Title: Intracellular phospholipase A1 (ipla-1), Caenorhabditis elegans

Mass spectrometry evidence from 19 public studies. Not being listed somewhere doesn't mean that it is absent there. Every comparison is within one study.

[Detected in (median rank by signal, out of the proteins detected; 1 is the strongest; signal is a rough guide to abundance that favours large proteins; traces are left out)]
- L4 larva: #1500 of 6000 (1 study)
- young adult: #1400 of 5200 (2 studies, 660 to 2200)
- intestine: #1200 of 2100 (1 study)
- whole animal: #2000 of 5000 (3 studies, 1400 to 2100)
- whole organism: #2000 of 4100 (6 studies, 1500 to 2800)
- dauer larva: #1900 of 3100 (1 study)
- larva: #2100 of 3300 (1 study)
- whole body: #2600 of 5200 (5 studies, 1700 to 3000)

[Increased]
- insoluble fraction of lysate from non-synchronized hsp-17 deletion Caenorhabditis elegans heated at 37 °C; added Sip1 vs no added chaperone: 1.8-fold (n=4)

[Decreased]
- whole 4-day-old adult Caenorhabditis elegans EG1285 unc-47p::GFP GABAergic reporter worms; 200 µg/mL silica nanoparticles vs water mock control: 1.7-fold (n=6)

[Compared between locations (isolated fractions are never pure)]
- Caenorhabditis elegans; gonad vs intestine, single-worm tissue: quantified only in intestine, 1 worm (n=6)